## Arabidopsis thaliana Tryptophan RNA-binding attenuator protein-like protein (PAWH1)

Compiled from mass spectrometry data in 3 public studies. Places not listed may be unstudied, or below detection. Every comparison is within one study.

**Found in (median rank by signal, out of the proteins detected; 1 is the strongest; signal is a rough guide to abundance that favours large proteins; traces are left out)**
* seed | rank 3000 of 7800 (1 study)
* root | rank 3200 of 4800 (1 study)

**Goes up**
* seeds of Arabidopsis thaliana accession Cvi-0 vs seeds of Arabidopsis thaliana accession Col-0 | Cvi-0 vs Col-0, imbibed seeds, monosomal fraction | 2.9-fold (n=3)